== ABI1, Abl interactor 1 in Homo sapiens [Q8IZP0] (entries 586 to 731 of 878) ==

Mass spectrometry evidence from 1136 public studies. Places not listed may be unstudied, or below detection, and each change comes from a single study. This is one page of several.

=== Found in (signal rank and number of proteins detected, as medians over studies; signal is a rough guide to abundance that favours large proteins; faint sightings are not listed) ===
OMM2.3 cells [no. 2200 of 3300 (1 study)]
neurons [no. 2900 of 5800 (1 study)]
nasal mucosa [no. 2400 of 4000 (1 study)]
KG-1a cells [no. 2900 of 6000 (1 study)]
LM3 cells [no. 2700 of 5300 (1 study)]
WaGa cells (Homo sapiens with Merkel cell polyomavirus) [no. 2400 of 4200 (1 study)]
cholangiocytes [no. 3300 of 7500 (1 study)]
H4 cells [no. 2700 of 5100 (1 study)]
SNU-423 cells [no. 3100 of 6600 (1 study)]
pheochromocytoma cells [no. 2300 of 3600 (1 study)]
iPSC-derived endothelial cells [no. 3100 of 6700 (1 study)]
skull bone marrow [no. 2500 of 4300 (1 study)]
Huh7 xenograft tumor (Homo sapiens with Mus musculus) [no. 2600 of 4400 (1 study)]
A2780 cells [no. 3000 of 6100 (4 studies, 980 to 3300)]
peripheral blood AML blasts [no. 2900 of 5500 (1 study)]
Hep3B2.1-7 cells [no. 3100 of 6600 (1 study)]
iPSC-derived cardioids [no. 2600 of 4600 (1 study)]
NLF cells [no. 2300 of 3600 (1 study)]
P12-ICHIKAWA cells [no. 2200 of 3300 (1 study)]
WM239A cells [no. 3300 of 7200 (1 study)]
NIH:OVCAR-3 cells [no. 2700 of 4900 (1 study)]
MM6 cells [no. 3000 of 5900 (1 study)]
Hs 578T cells [no. 2900 of 5600 (2 studies, 2800 to 3000)]
RERF-LC-KJ cells [no. 2200 of 3300 (1 study)]
fibroblasts (Homo sapiens with Human betaherpesvirus 5) [no. 3200 of 6900 (1 study)]
T2 cells [no. 2700 of 4700 (1 study)]
Burkitt lymphoma tumor [no. 2700 of 4900 (1 study)]
fibroblasts (Homo sapiens with Murine respirovirus) [no. 3400 of 7300 (1 study)]
astrocytes [no. 2500 of 4000 (3 studies, 1300 to 3300)]
SNU-C5 cells (Homo sapiens with Escherichia coli) [no. 3800 of 9100 (1 study)]
BE(2)-C cells [no. 2900 of 5400 (2 studies, 2300 to 3600)]
SNU-C5 cells [no. 3600 of 8000 (1 study)]
bone marrow plasma cells [no. 2800 of 4900 (2 studies, 2700 to 2900)]
SeAx cells [no. 2300 of 3500 (1 study)]
KG-1 cells [no. 3100 of 6000 (1 study)]
OKF6/TERT1 cells [no. 2600 of 4100 (1 study)]
pelvis [no. 3000 of 5400 (1 study)]
OVCAR-8 cells [no. 3200 of 6300 (2 studies, 3100 to 3300)]
pancreatic stellate cells [no. 2600 of 4200 (1 study)]
MCF7 and T47D cells [no. 3500 of 7400 (1 study)]
aortic valve [no. 2500 of 3800 (1 study)]
myocardium [no. 3100 of 6000 (1 study)]
acute myeloid leukemia cells [no. 2700 of 4300 (1 study)]
stem cell-derived cerebral organoids [no. 3100 of 5600 (1 study)]
liver [no. 2900 of 4900 (14 studies, middle half 2700 to 3000)]
pluripotent stem cell-derived neurons [no. 2600 of 4100 (1 study)]
vertebra [no. 3100 of 5700 (1 study)]
differentiated neural progenitor cells [no. 3200 of 5900 (1 study)]
Huh7 cells (Homo sapiens with SARS coronavirus) [no. 3300 of 6500 (1 study)]
PeTa cells [no. 2600 of 3700 (1 study)]
pelvis bone marrow [no. 3100 of 5500 (1 study)]
NCI-H23 cells [no. 3300 of 6100 (2 studies, 1300 to 5300)]
temporal artery [no. 2800 of 4200 (1 study)]
occipital cortex [no. 2600 of 3800 (1 study)]
CD8+ CAR-T cells [no. 3400 of 6400 (1 study)]
interventricular septum [no. 3200 of 5400 (1 study)]
cervical squamous cell carcinoma cells [no. 3500 of 6300 (1 study)]
hepatocytes [no. 3200 of 5200 (2 studies, 2900 to 3400)]
BT-549 cells [no. 3700 of 7000 (3 studies, 1800 to 3800)]
embryonic stem cells [no. 3700 of 7100 (6 studies, 1900 to 5600)]
astrocytes (Homo sapiens with Severe acute respiratory syndrome coronavirus 2) [no. 3300 of 5600 (1 study)]
A549 cells (Homo sapiens with Human adenovirus C serotype 5) [no. 3400 of 5600 (1 study)]
astrocytes (Homo sapiens with Human immunodeficiency virus 1 with Severe acute respiratory syndrome coronavirus 2) [no. 3400 of 5600 (1 study)]
induced pluripotent stem cells [no. 4000 of 7800 (13 studies, middle half 2400 to 4200)]
tumor pericytes [no. 3400 of 5600 (1 study)]
synovial membrane [no. 3800 of 7000 (1 study)]
2-cell embryo [no. 3600 of 6100 (1 study)]
neural progenitor cells [no. 3800 of 6500 (2 studies, 3000 to 4500)]
MelJuSo cells [no. 3900 of 6700 (1 study)]
SK-N-BE(2)-C cells [no. 3300 of 4700 (1 study)]
iPSC-derived cardiac cells [no. 3900 of 6800 (1 study)]
CD4+ CAR-T cells [no. 3400 of 5100 (1 study)]
skull [no. 3400 of 5100 (1 study)]
iPSC-derived neuronal cells [no. 4200 of 7600 (1 study)]
1BR3-hTERT cells [no. 4200 of 7400 (1 study)]
hippocampal graft (Homo sapiens with Mus musculus) [no. 4200 of 7600 (1 study)]
K029A cells [no. 4000 of 6600 (1 study)]
JJN-3 cells [no. 4500 of 8400 (1 study)]
SK-N-BE(2) cells (Homo sapiens with Human alphaherpesvirus 3) [no. 3700 of 5600 (1 study)]
germinal vesicle oocytes [no. 3900 of 6000 (1 study)]
GSC456 glioblastoma stem cells [no. 4200 of 7000 (1 study)]
iPSC-derived neural cells [no. 4700 of 8300 (1 study)]
Huh7 cells (Homo sapiens with MERS coronavirus) [no. 4300 of 6900 (1 study)]
THP-1 macrophages (Homo sapiens with Vaccinia virus) [no. 4400 of 7200 (1 study)]
mesangial cells [no. 4500 of 6800 (1 study)]
cultured breast cell line [no. 4600 of 6900 (1 study)]

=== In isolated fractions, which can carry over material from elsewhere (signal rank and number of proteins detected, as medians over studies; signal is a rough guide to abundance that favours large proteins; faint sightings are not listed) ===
iPSC-derived astrocytes, extracellular vesicles [no. 320 of 3600 (1 study)]
platelets, extracellular vesicles [no. 160 of 810 (1 study)]
hippocampus, extracellular vesicles [no. 170 of 870 (1 study)]
MDS-L cells, nucleus [no. 300 of 2400 (1 study)]
iPSC-derived astrocytes, extracellular vesicles (Homo sapiens with JC polyomavirus) [no. 400 of 3600 (1 study)]
seminal plasma, extracellular vesicles [no. 320 of 2200 (1 study)]
A549 cells, early endosomes (Homo sapiens with Influenza A virus) [no. 600 of 7400 (1 study)]
HEK293T cells, extracellular vesicles [no. 490 of 4200 (1 study)]
PLB-985 cells, extracellular vesicles [no. 330 of 1500 (1 study)]
HIPEC cells, extracellular vesicles [no. 410 of 2200 (1 study)]
PLB-985 cells, extracellular vesicles (Homo sapiens with Aspergillus fumigatus) [no. 340 of 1500 (1 study)]
AGS cells, extracellular vesicles [no. 340 of 1400 (1 study)]
MCF10A cells, extracellular vesicles [no. 420 of 2100 (1 study)]
Jurkat cells, extracellular vesicles [no. 560 of 3600 (1 study)]
cerebral cortex, microvessels [no. 740 of 6100 (1 study)]
AGS cells, extracellular vesicles (Homo sapiens with Helicobacter pylori) [no. 390 of 1600 (1 study)]
iPSC-derived motor neurons, synaptosomes [no. 580 of 3300 (1 study)]
HIPEC cells, extracellular vesicles (Homo sapiens with Human betaherpesvirus 5) [no. 510 of 2300 (1 study)]
ascites, extracellular vesicles [no. 580 of 2900 (1 study)]
urine, extracellular vesicles [no. 420 of 1500 (1 study)]
blood plasma, extracellular vesicles [no. 560 of 2200 (4 studies, 270 to 820)]
LAPC-4 cells, extracellular vesicles [no. 920 of 5600 (1 study)]
engineered vascular tissue, ECM-enriched extract (guanidine) [no. 1100 of 7800 (1 study)]
A549 cells, late endosomes (Homo sapiens with Influenza A virus) [no. 1100 of 7200 (1 study)]
BEAS-2B cells, nucleus [no. 840 of 3600 (1 study)]
NBL-S cells, plasma membrane [no. 1000 of 4800 (1 study)]
engineered vascular tissue, soluble extract [no. 1400 of 8100 (1 study)]
HCT116 cells, membranes [no. 1000 of 3800 (1 study)]
cerebral cortex, synaptoneurosomes [no. 1200 of 5400 (1 study)]
NB-EBC1 cells, plasma membrane [no. 1200 of 5000 (1 study)]
amniotic fluid, extracellular vesicles [no. 1200 of 4100 (2 studies, 980 to 1300)]
foreskin fibroblasts, cytoplasm [no. 1400 of 5900 (1 study)]
iPSC-derived cardiac fibroblast matrix, decellularized extracellular matrix [no. 1400 of 5700 (1 study)]
HEK293F cells, cytoplasm [no. 1400 of 5700 (1 study)]
glioblastoma cells, mitochondria-associated membranes [no. 1800 of 7500 (1 study)]
BLaER1 cells, chromatin [no. 1400 of 4800 (1 study)]
IMR-90 cells, insoluble fraction [no. 2000 of 7300 (1 study)]

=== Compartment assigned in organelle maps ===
cytosol, including cytoskeleton [HCC827 cells, NCI-H322 cells, U251 cells]
nucleus [CFBE41o- cells]

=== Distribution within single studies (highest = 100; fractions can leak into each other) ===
haematopoietic and lymphoid cancer cell lines 100, kidney cancer cell lines 73, breast cancer cell lines 73, esophagus cancer cell lines 72, down to central nervous system cancer cell lines 44
HT-29 cells 100, RKO cells 66, induced pluripotent stem cells 56
foreskin fibroblasts 100, embryonic stem cells 63, embryoid bodies 57
SUP-B15 cells cell surface 100, REH cells cell surface 87, SEM cells cell surface 77, TOM-1 cells cell surface 66, down to RS4;11 cells cell surface 24
RS4;11 cells 100, ME-1 cells 60, SET-2 cells 51, OCI-AML3 cells 51, down to HL-60 cells 7
COG-LL-355h cells 100, 380 cells 98, COG-LL-394h cells 94, MHH-CALL-4 cells 87, down to KARPAS-45 cells 34
fractions of trophectoderm stem cells: extracellular vesicles 100, nanovesicles 40, whole 30
U2OS cells 100, RPE1 cells 77, HCT116 cells 65, HEK293T cells 51
SNU-387 cells 100, HLE cells 63, HuH-1 cells 56, HLF cells 54, down to SNU-182 cells 25
MM.1S cells extracellular vesicles 100, H929 cells extracellular vesicles 68, U266 cells extracellular vesicles 20
Panc 10.05 cells 100, SW1990 cells 90, PANC-1 cells 58, HPAC cells 57, down to MIA PaCa-2 cells 34
SNU-387 cells 100, HLE cells 64, HuH-1 cells 56, HLF cells 54, down to SNU-182 cells 25
KURAMOCHI cells 100, SK-OV-3 cells 94, IGROV1 cells 82, CaOV3 cells 71, down to A2780 cells 33
MOLM-16 cells 100, K562 cells 72, NOMO-1 cells 35

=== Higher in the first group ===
high-abundance-protein-depleted serum from adult humans; COVID-19 patients vs healthy controls: 1.4× (n=7)
human BT-549 breast cancer cells vs human MCF-10A breast epithelial cells; BT-549 triple-negative breast cancer cells vs non-tumorigenic MCF-10A cells: 1.5× (n=9)
human cerebral organoids derived from stem cells; day 43 vs day 0 of differentiation: 1.4× (n=4)
human cerebral organoids derived from stem cells; day 70 vs day 0 of differentiation: 1.8× (n=4)
human cerebral organoids derived from stem cells; day 120 vs day 0 of differentiation: 2× (n=4)
10-week cortical organoids differentiated from human induced pluripotent stem cells vs human induced pluripotent stem cells (UCLiOO017-A-1 line); cortical organoids (IDMA medium) vs undifferentiated iPSCs: 3.1× (n=3)
10-week cortical organoids differentiated from human induced pluripotent stem cells vs human induced pluripotent stem cells (UCLiOO017-A-1 line); cortical organoids (BrainPhys medium) vs undifferentiated iPSCs: 1.8× (n=3)